# Proteome differences between mouse splenic plasmacytoid dendritic cells and cDC1 dendritic cells (1 to 313 of 939)

This comparison sets plasmacytoid dendritic cells (pDCs) against type 1 conventional dendritic cells (cDC1). Both were sorted by flow cytometry directly from the spleens of naive C57BL/6 mice. pDCs are specialised type I interferon producers, while cDC1 cross-present antigen to CD8 T cells. Far fewer cDC1 than pDCs were collected for each sample.

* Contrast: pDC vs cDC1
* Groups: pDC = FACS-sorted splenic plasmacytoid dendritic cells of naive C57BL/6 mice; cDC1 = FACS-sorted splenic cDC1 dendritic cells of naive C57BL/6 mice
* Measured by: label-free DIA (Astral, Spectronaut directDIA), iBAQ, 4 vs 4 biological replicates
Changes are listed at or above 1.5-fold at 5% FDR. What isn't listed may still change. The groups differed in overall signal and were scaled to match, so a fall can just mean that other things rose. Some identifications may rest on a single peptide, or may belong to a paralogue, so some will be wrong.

Of 4698 proteins tested, 508 were higher and 431 lower in “pDC” than in “cDC1”.

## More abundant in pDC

| gene | name | fold |
| --- | --- | --- |
| Pacsin1 | Protein kinase C and casein kinase substrate in neurons protein 1 | 88-fold |
| Chdh | Choline dehydrogenase, mitochondrial | 47-fold |
| Ldhb | L-lactate dehydrogenase B chain | 15-fold |
| Runx2 | Runt-related transcription factor 2 | 14-fold |
| Syne2 | Nesprin-2 | 10-fold |
| Inpp4a | Inositol polyphosphate-4-phosphatase type I A | 10-fold |
| Serpinh1 | Serpin H1 | 10-fold |
| Snx18 | Sorting nexin-18 | 10-fold |
| Cyb561a3 | Lysosomal membrane ascorbate-dependent ferrireductase CYB561A3 | 9.3-fold |
| Fyn | Tyrosine-protein kinase Fyn | 8.9-fold |
| Rabgap1l | Rab GTPase-activating protein 1-like | 8.7-fold |
| Cmah | Cytidine monophosphate-N-acetylneuraminic acid hydroxylase | 8.5-fold |
| Lss | Lanosterol synthase | 8-fold |
| Prodh | Proline dehydrogenase 1, mitochondrial | 7.7-fold |
| Acy1 | Aminoacylase-1 | 7.6-fold |
| Znf106 | Zinc finger protein 106 | 7.6-fold |
| Rab33b | Ras-related protein Rab-33B | 7.5-fold |
| Rnase6 | Ribonuclease K6 | 7.5-fold |
| Man2a2 | Alpha-mannosidase 2x | 7.4-fold |
| Tom1 | Target of Myb1 membrane trafficking protein | 7.2-fold |
| Npc1 | NPC intracellular cholesterol transporter 1 | 6.9-fold |
| Tmem260 | Protein O-mannosyl-transferase TMEM260 | 6.9-fold |
| Prkca | Protein kinase C alpha type | 6.8-fold |
| Snx4 | Sorting nexin-4 | 6.6-fold |
| Bltp3b | Bridge-like lipid transfer protein family member 3B | 6.5-fold |
| Vars2 | Valine--tRNA ligase, mitochondrial | 6.4-fold |
| Kmo | Kynurenine 3-monooxygenase | 6.1-fold |
| Adss1 | Adenylosuccinate synthetase isozyme 1 | 6.1-fold |
| Them6 | Protein THEM6 | 6-fold |
| Bcl11a | BCL11 transcription factor A | 6-fold |
| Slc9a1 | Sodium/hydrogen exchanger 1 | 5.8-fold |
| Ankrd27 | Ankyrin repeat domain-containing protein 27 | 5.7-fold |
| Rps6ka1 | Ribosomal protein S6 kinase alpha-1 | 5.6-fold |
| Padi2 | Protein-arginine deiminase type-2 | 5.4-fold |
| Nucb2 | Nucleobindin-2 | 5.3-fold |
| Dgke | Diacylglycerol kinase epsilon | 5.3-fold |
| Iigp1 | Interferon-inducible GTPase 1 | 5.3-fold |
| Snx30 | Sorting nexin-30 | 5.2-fold |
| Map4k2 | Mitogen-activated protein kinase kinase kinase kinase 2 | 5.2-fold |
| Tmem168 | Transmembrane protein 168 | 5-fold |
| Dis3l | DIS3-like exonuclease 1 | 4.9-fold |
| Pls3 | Plastin-3 | 4.8-fold |
| Acot11 | Acyl-coenzyme A thioesterase 11 | 4.8-fold |
| Abhd6 | Monoacylglycerol lipase ABHD6 | 4.7-fold |
| Card11 | Caspase recruitment domain-containing protein 11 | 4.7-fold |
| Arhgap11a | Rho GTPase-activating protein 11A | 4.5-fold |
| Nme3 | Nucleoside diphosphate kinase 3 | 4.5-fold |
| Prkag2 | 5'-AMP-activated protein kinase subunit gamma-2 | 4.4-fold |
| Hmgcs1 | Hydroxymethylglutaryl-CoA synthase, cytoplasmic | 4.4-fold |
| Dnaaf10 | Dynein axonemal assembly factor 10 | 4.4-fold |
| Hvcn1 | Voltage-gated hydrogen channel 1 | 4.4-fold |
| Asph | Aspartyl/asparaginyl beta-hydroxylase | 4.3-fold |
| Tns1 | Tensin-1 | 4.3-fold |
| Emc3 | ER membrane protein complex subunit 3 | 4.3-fold |
| Irf2bp2 | Interferon regulatory factor 2-binding protein 2 | 4.2-fold |
| Blnk | B-cell linker protein | 4.2-fold |
| Epm2aip1 | EPM2A-interacting protein 1 | 4.1-fold |
| Inppl1 | Phosphatidylinositol 3,4,5-trisphosphate 5-phosphatase 2 | 4.1-fold |
| Flnb | Filamin-B | 4.1-fold |
| Med20 | Mediator of RNA polymerase II transcription subunit 20 | 4-fold |
| Cyp51a1 | Lanosterol 14-alpha demethylase | 4-fold |
| Rbl2 | Retinoblastoma-like protein 2 | 3.9-fold |
| Arid3a | AT-rich interactive domain-containing protein 3A | 3.9-fold |
| Amfr | E3 ubiquitin-protein ligase AMFR | 3.9-fold |
| Idi1 | Isopentenyl-diphosphate Delta-isomerase 1 | 3.9-fold |
| Wars2 | Tryptophan--tRNA ligase, mitochondrial | 3.9-fold |
| Lancl1 | Glutathione S-transferase LANCL1 | 3.8-fold |
| Gne | Bifunctional UDP-N-acetylglucosamine 2-epimerase/N-acetylmannosamine kinase | 3.8-fold |
| Snx15 | Sorting nexin-15 | 3.8-fold |
| Vav2 | Guanine nucleotide exchange factor VAV2 | 3.8-fold |
| Nceh1 | Neutral cholesterol ester hydrolase 1 | 3.8-fold |
| Lars2 | Probable leucine--tRNA ligase, mitochondrial | 3.8-fold |
| Pdzd8 | PDZ domain-containing protein 8 | 3.8-fold |
| Skap2 | Src kinase-associated phosphoprotein 2 | 3.7-fold |
| Fam3c | Protein FAM3C | 3.7-fold |
| Btd | Biotinidase | 3.7-fold |
| Cc2d1a | Coiled-coil and C2 domain-containing protein 1A | 3.7-fold |
| Crtc1 | CREB-regulated transcription coactivator 1 | 3.7-fold |
| Galk1 | Galactokinase | 3.7-fold |
| Phf2 | Lysine-specific demethylase PHF2 | 3.7-fold |
| Tmed3 | Transmembrane emp24 domain-containing protein 3 | 3.6-fold |
| Lgals1 | Galectin-1 | 3.6-fold |
| Rassf4 | Ras association domain-containing protein 4 | 3.6-fold |
| Dhcr7 | 7-dehydrocholesterol reductase | 3.6-fold |
| Aacs | Acetoacetyl-CoA synthetase | 3.5-fold |
| Gba2 | Non-lysosomal glucosylceramidase | 3.5-fold |
| Slc44a2 | Choline transporter-like protein 2 | 3.5-fold |
| Agpat5 | 1-acyl-sn-glycerol-3-phosphate acyltransferase epsilon | 3.4-fold |
| Mef2c | Myocyte-specific enhancer factor 2C | 3.4-fold |
| Rftn1 | Raftlin | 3.4-fold |
| Gpaa1 | GPI-anchor transamidase component GPAA1 | 3.4-fold |
| Adcy7 | Adenylate cyclase type 7 | 3.4-fold |
| Pcyt1a | Choline-phosphate cytidylyltransferase A | 3.4-fold |
| Ppif | Peptidyl-prolyl cis-trans isomerase F, mitochondrial | 3.3-fold |
| Selenos | Selenoprotein S | 3.3-fold |
| Fyb1 | FYN-binding protein 1 | 3.3-fold |
| Kctd12 | BTB/POZ domain-containing protein KCTD12 | 3.3-fold |
| Fig4 | Polyphosphoinositide phosphatase | 3.3-fold |
| Pdlim1 | PDZ and LIM domain protein 1 | 3.3-fold |
| Kdm1b | Lysine-specific histone demethylase 1B | 3.3-fold |
| Zfp41 | Zinc finger protein 41 | 3.3-fold |
| Nbas | E9Neuroblastoma amplified sequence | 3.2-fold |
| Mtcl2 | Microtubule cross-linking factor 2 | 3.2-fold |
| Arhgap27 | Rho GTPase-activating protein 27 | 3.2-fold |
| Dgkz | Diacylglycerol kinase zeta | 3.2-fold |
| Adam17 | Disintegrin and metalloproteinase domain-containing protein 17 | 3.2-fold |
| Irf1 | Interferon regulatory factor 1 | 3.1-fold |
| Slc7a5 | Large neutral amino acids transporter small subunit 1 | 3.1-fold |
| Acsl1 | Long-chain-fatty-acid--CoA ligase 1 | 3.1-fold |
| Fam98c | E9Family with sequence similarity 98, member C | 3.1-fold |
| Myo5a | Unconventional myosin-Va | 3.1-fold |
| Stk26 | Serine/threonine-protein kinase 26 | 3.1-fold |
| Fgr | Tyrosine-protein kinase Fgr | 3.1-fold |
| Cdkn1b | Cyclin-dependent kinase inhibitor 1B | 3.1-fold |
| Cep192 | E9Q4Centrosomal protein 192 | 3-fold |
| H2-Q7 | H-2 class I histocompatibility antigen, Q7 alpha chain | 3-fold |
| Ap3s2 | AP-3 complex subunit sigma-2 | 3-fold |
| Abi3 | ABI gene family member 3 | 3-fold |
| Fgfr1op2 | FGFR1 oncogene partner 2 homolog | 3-fold |
| Dap | Death-associated protein 1 | 3-fold |
| Stat2 | Signal transducer and activator of transcription 2 | 3-fold |
| Cybb | NADPH oxidase 2 | 3-fold |
| Dda1 | DET1- and DDB1-associated protein 1 | 3-fold |
| Trappc10 | Trafficking protein particle complex subunit 10 | 3-fold |
| Sec24d | Q6Sec24 related gene family, member D (S. cerevisiae) | 3-fold |
| Pon3 | Serum paraoxonase/lactonase 3 | 2.9-fold |
| Ptar1 | A0A494B9Protein prenyltransferase alpha subunit repeat containing 1 | 2.9-fold |
| Lman2l | VIP36-like protein | 2.9-fold |
| Syne3 | Nesprin-3 | 2.9-fold |
| Mvd | Diphosphomevalonate decarboxylase | 2.9-fold |
| Chd2 | Chromodomain-helicase-DNA-binding protein 2 | 2.9-fold |
| Samsn1 | SAM domain-containing protein SAMSN-1 | 2.9-fold |
| Hspa4l | Heat shock 70 kDa protein 4L | 2.9-fold |
| Trim34a | E3 ubiquitin-protein ligase TRIM34A | 2.9-fold |
| Ripor2 | Rho family-interacting cell polarization regulator 2 | 2.8-fold |
| Tfrc | Transferrin receptor protein 1 | 2.8-fold |

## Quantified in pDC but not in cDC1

| gene name | name | replicates detected |
| --- | --- | --- |
| Clec10a | C-type lectin domain family 10 member A | 4/4 |
| Gas7 | Growth arrest-specific protein 7 | 4/4 |
| Cd209d | CD209 antigen-like protein D | 4/4 |
| Tmem221 | Transmembrane protein 221 | 4/4 |
| Mctp2 | Multiple C2 and transmembrane domain-containing protein 2 | 4/4 |
| Paip2 | Polyadenylate-binding protein-interacting protein 2 | 4/4 |
| Rilpl1 | RILP-like protein 1 | 4/4 |
| Rbbp9 | Serine hydrolase RBBP9 | 4/4 |
| Tcf4 | Transcription factor 4 | 4/4 |
| Fhit | Bis(5'-adenosyl)-triphosphatase | 4/4 |
| Rab6b | Ras-related protein Rab-6B | 4/4 |
| Cd4 | T-cell surface glycoprotein CD4 | 4/4 |
| Atp1a3 | Sodium/potassium-transporting ATPase subunit alpha-3 | 4/4 |
| Scrn1 | Secernin-1 | 4/4 |
| Wfs1 | Wolframin | 4/4 |
| Pltp | Phospholipid transfer protein | 4/4 |
| Cd8b | T-cell surface glycoprotein CD8 beta chain | 4/4 |
| Bcr | Breakpoint cluster region protein | 4/4 |
| Slc27a1 | Long-chain fatty acid transport protein 1 | 4/4 |
| Dusp9 | Q7Dual specificity protein phosphatase | 4/4 |
| Nr2c2ap | Nuclear receptor 2C2-associated protein | 4/4 |
| Slc49a4 | Solute carrier family 49 member 4 | 4/4 |
| Fibp | Acidic fibroblast growth factor intracellular-binding protein | 4/4 |
| Bhlha15 | Class A basic helix-loop-helix protein 15 | 4/4 |
| Trim65 | E3 ubiquitin-protein ligase TRIM65 | 4/4 |
| Dusp28 | Dual specificity phosphatase 28 | 4/4 |
| Eipr1 | EARP and GARP complex-interacting protein 1 | 4/4 |
| Msmo1 | Methylsterol monooxygenase 1 | 4/4 |
| Mafk | Transcription factor MafK | 4/4 |
| Rnasel | 2-5A-dependent ribonuclease | 4/4 |
| Dipk1a | Divergent protein kinase domain 1A | 4/4 |
| Borcs6 | BLOC-1-related complex subunit 6 | 4/4 |
| Cmc4 | Cx9C motif-containing protein 4 | 4/4 |
| Lysmd2 | LysM and putative peptidoglycan-binding domain-containing protein 2 | 4/4 |
| Ammecr1l | AMMECR1-like protein | 4/4 |
| Abraxas1 | BRCA1-A complex subunit Abraxas 1 | 4/4 |

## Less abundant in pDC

| gene name | protein | fold |
| --- | --- | --- |
| Ifi205a | Interferon-activable protein 205-A | 48-fold |
| Sh3pxd2b | SH3 and PX domain-containing protein 2B | 35-fold |
| Naaa | N-acylethanolamine-hydrolyzing acid amidase | 28-fold |
| Anpep | Aminopeptidase N | 27-fold |
| Tlr3 | Toll-like receptor 3 | 25-fold |
| Atox1 | Copper transport protein ATOX1 | 20-fold |
| Shtn1 | Shootin-1 | 18-fold |
| Glrx | Glutaredoxin-1 | 18-fold |
| Dock5 | Dedicator of cytokinesis protein 5 | 15-fold |
| Tmsb10 | Thymosin beta-10 | 14-fold |
| Rab32 | Ras-related protein Rab-32 | 12-fold |
| Tmsb4x | Thymosin beta-4 | 12-fold |
| Ppt1 | Palmitoyl-protein thioesterase 1 | 12-fold |
| Ckb | Creatine kinase B-type | 12-fold |
| Ptrhd1 | Putative peptidyl-tRNA hydrolase PTRHD1 | 12-fold |
| Bcl2l14 | Apoptosis facilitator Bcl-2-like protein 14 | 12-fold |
| Ly75 | Lymphocyte antigen 75 | 11-fold |
| Gatm | Glycine amidinotransferase, mitochondrial | 11-fold |
| Wdfy4 | WD repeat- and FYVE domain-containing protein 4 | 10-fold |
| Apobr | Apolipoprotein B receptor | 10-fold |
| Rab31 | Ras-related protein Rab-31 | 9.6-fold |
| Lrrk2 | Leucine-rich repeat serine/threonine-protein kinase 2 | 9.4-fold |
| Gusb | Beta-glucuronidase | 8.3-fold |
| Cst3 | Cystatin-C | 8.2-fold |
| Top2a | DNA topoisomerase 2-alpha | 8.2-fold |
| Lgals3 | Galectin-3 | 8.1-fold |
| Tlr12 | Toll-like receptor 12 | 7.7-fold |
| Hnrnpll | Heterogeneous nuclear ribonucleoprotein L-like | 7.7-fold |
| Cbr3 | Carbonyl reductase [NADPH] 3 | 7.6-fold |
| Plbd1 | Phospholipase B-like 1 | 7.6-fold |
| Sh3bp1 | SH3 domain-binding protein 1 | 7.4-fold |
| Lig1 | DNA ligase 1 | 6.9-fold |
| Ercc6l | DNA excision repair protein ERCC-6-like | 6.9-fold |
| Fuca1 | Tissue alpha-L-fucosidase | 6.6-fold |
| Mthfd2 | Bifunctional methylenetetrahydrofolate dehydrogenase/cyclohydrolase, mitochondrial | 6.5-fold |
| Itgax | Integrin alpha-X | 6.3-fold |
| Lypla2 | Acyl-protein thioesterase 2 | 6.2-fold |
| Ckmt1 | Creatine kinase U-type, mitochondrial | 6.2-fold |
| Ifi211 | Interferon-activable protein 211 | 6.1-fold |
| Siglec1 | Sialoadhesin | 5.9-fold |
| Serpinb2 | Plasminogen activator inhibitor 2, macrophage | 5.8-fold |
| Cd40 | Tumor necrosis factor receptor superfamily member 5 | 5.7-fold |
| Hk3 | Hexokinase-3 | 5.7-fold |
| Kif4 | Chromosome-associated kinesin KIF4 | 5.6-fold |
| Cgas | Cyclic GMP-AMP synthase | 5.5-fold |
| Aif1 | Allograft inflammatory factor 1 | 5.5-fold |
| Ifngr1 | Interferon gamma receptor 1 | 5.4-fold |
| Arsb | Arylsulfatase B | 5.4-fold |
| Rab43 | Ras-related protein Rab-43 | 5.4-fold |
| Tubb6 | Tubulin beta-6 chain | 5.4-fold |
| Lpcat1 | Lysophosphatidylcholine acyltransferase 1 | 5.3-fold |
| Snrpc | U1 small nuclear ribonucleoprotein C | 5.3-fold |
| Amy1 | Alpha-amylase 1 | 5.3-fold |
| Ly6g6c | Lymphocyte antigen 6 complex locus protein G6c | 5.3-fold |
| H2-Ab1 | H-2 class II histocompatibility antigen, A beta chain | 5.2-fold |
| Cd9 | CD9 antigen | 5.1-fold |
| Mki67 | Proliferation marker protein Ki-67 | 5-fold |
| H2-Aa | H-2 class II histocompatibility antigen, A-B alpha chain | 5-fold |
| Pik3cb | Phosphatidylinositol 4,5-bisphosphate 3-kinase catalytic subunit beta isoform | 4.8-fold |
| Cela2a | Chymotrypsin-like elastase family member 2A | 4.8-fold |
| Marcksl1 | MARCKS-related protein | 4.8-fold |
| Evi2b | Protein EVI2B | 4.7-fold |
| Serpinb9 | Leukocyte elastase inhibitor | 4.7-fold |
| Gm2a | Ganglioside GM2 activator | 4.7-fold |
| Ncaph | Condensin complex subunit 2 | 4.6-fold |
| S100a11 | Protein S100-A11 | 4.3-fold |
| Lipa | Lysosomal acid lipase/cholesteryl ester hydrolase | 4.1-fold |
| Marcks | Myristoylated alanine-rich C-kinase substrate | 4.1-fold |
| Anxa1 | Annexin A1 | 4.1-fold |
| H2-DMb1 | Class II histocompatibility antigen, M beta 1 chain | 4-fold |
| Man2b1 | Lysosomal alpha-mannosidase | 4-fold |
| Cox5a | Cytochrome c oxidase subunit 5A, mitochondrial | 4-fold |
| Nop10 | H/ACA ribonucleoprotein complex subunit 3 | 3.9-fold |
| Banf1 | Barrier-to-autointegration factor | 3.9-fold |
| Riox1 | Ribosomal oxygenase 1 | 3.9-fold |
| Tubb1 | Tubulin beta-1 chain | 3.9-fold |
| S100a8 | Protein S100-A8 | 3.9-fold |
| Tbc1d4 | TBC1 domain family member 4 | 3.8-fold |
| Ppt2 | Lysosomal thioesterase PPT2 | 3.8-fold |
| Hint1 | Adenosine 5'-monophosphoramidase HINT1 | 3.8-fold |
| Abcg3 | ATP-binding cassette sub-family G member 3 | 3.8-fold |
| Derpc | Decreased expression in renal and prostate cancer protein | 3.8-fold |
| Sqstm1 | Sequestosome-1 | 3.7-fold |
| Prim2 | DNA primase large subunit | 3.7-fold |
| Rabif | Guanine nucleotide exchange factor MSS4 | 3.6-fold |
| Cd36 | Platelet glycoprotein 4 | 3.6-fold |
| Hk2 | Hexokinase-2 | 3.6-fold |
| Mcm7 | DNA replication licensing factor MCM7 | 3.6-fold |
| Ctnnd1 | Catenin delta-1 | 3.6-fold |
| Syne1 | Nesprin-1 | 3.6-fold |
| Pak1 | Serine/threonine-protein kinase PAK 1 | 3.6-fold |
| Arhgap18 | Rho GTPase-activating protein 18 | 3.6-fold |
| Mospd2 | Motile sperm domain-containing protein 2 | 3.5-fold |
| Glipr2 | Golgi-associated plant pathogenesis-related protein 1 | 3.5-fold |
| H2-Eb1 | H-2 class II histocompatibility antigen, E-B beta chain | 3.5-fold |
| Efhd1 | EF-hand domain-containing protein D1 | 3.5-fold |
| Efhd2 | EF-hand domain-containing protein D2 | 3.4-fold |
| IGHG2 | A0A4E9IgG2 | 3.4-fold |
| Ncapg | E9Non-SMC condensin I complex, subunit G | 3.4-fold |
| Pdlim5 | PDZ and LIM domain protein 5 | 3.4-fold |
| Arrb1 | Beta-arrestin-1 | 3.3-fold |
| Cenpv | Centromere protein V | 3.3-fold |
| Hspe1 | 10 kDa heat shock protein, mitochondrial | 3.3-fold |
| Pstpip2 | Proline-serine-threonine phosphatase-interacting protein 2 | 3.3-fold |
| Adam19 | Disintegrin and metalloproteinase domain-containing protein 19 | 3.2-fold |
| Lsm5 | U6 snRNA-associated Sm-like protein LSm5 | 3.2-fold |
| Mcm5 | DNA replication licensing factor MCM5 | 3.2-fold |
| Txn | Thioredoxin | 3.2-fold |
| Cox6b1 | Cytochrome c oxidase subunit 6B1 | 3.2-fold |
| Clip2 | CAP-Gly domain-containing linker protein 2 | 3.2-fold |
| Mcm4 | DNA replication licensing factor MCM4 | 3.2-fold |
| Lrrc25 | Leucine-rich repeat-containing protein 25 | 3.2-fold |
| Ppp1r14a | Protein phosphatase 1 regulatory subunit 14A | 3.2-fold |
| Cops8 | COP9 signalosome complex subunit 8 | 3.1-fold |
| Casp7 | Caspase-7 | 3.1-fold |
| Mcm6 | DNA replication licensing factor MCM6 | 3.1-fold |
| Eif2ak4 | eIF-2-alpha kinase GCN2 | 3.1-fold |
| Lrrc20 | Leucine-rich repeat-containing protein 20 | 3.1-fold |
| Cd1d1 | Antigen-presenting glycoprotein CD1d1 | 3.1-fold |
| Lcp2 | Lymphocyte cytosolic protein 2 | 3.1-fold |
| Soat1 | Sterol O-acyltransferase 1 | 3.1-fold |
| Agpat3 | 1-acyl-sn-glycerol-3-phosphate acyltransferase gamma | 3-fold |
| Arl6 | ADP-ribosylation factor-like protein 6 | 3-fold |
| Dynlrb1 | Dynein light chain roadblock-type 1 | 3-fold |
| Plekho2 | Pleckstrin homology domain-containing family O member 2 | 3-fold |
| Camk1d | Calcium/calmodulin-dependent protein kinase type 1D | 3-fold |
| Hck | Tyrosine-protein kinase HCK | 3-fold |
| Tuba1c | Tubulin alpha-1C chain | 3-fold |
| B2m | Beta-2-microglobulin | 3-fold |
| Cyp27a1 | Sterol 26-hydroxylase, mitochondrial | 2.9-fold |
| Mcm2 | DNA replication licensing factor MCM2 | 2.9-fold |
| Wdr41 | WD repeat-containing protein 41 | 2.9-fold |
| Otulinl | Inactive ubiquitin thioesterase OTULINL | 2.9-fold |
| Mcm3 | DNA replication licensing factor MCM3 | 2.9-fold |
| Card9 | Caspase recruitment domain-containing protein 9 | 2.9-fold |
| Synj2bp | Synaptojanin-2-binding protein | 2.9-fold |

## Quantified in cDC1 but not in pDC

| gene | protein | replicates detected |
| --- | --- | --- |
| Pde1b | Dual specificity calcium/calmodulin-dependent 3',5'-cyclic nucleotide phosphodiesterase 1B | 4/4 |
| Arpin | Arpin | 4/4 |
| Serpinb8 | Serpin B8 | 4/4 |
| Fuca2 | Plasma alpha-L-fucosidase | 4/4 |
| Eps8 | Epidermal growth factor receptor kinase substrate 8 | 4/4 |

Proteins higher in pDCs include the pDC transcription factor Tcf4 (E2-2) and Pacsin1. Proteins higher in cDC1 include Tlr3, Ly75 (DEC-205) and Wdfy4, which cDC1 need for cross-presentation. Because the cDC1 samples came from fewer cells, some proteins reported only in pDCs may simply have been below detection in cDC1.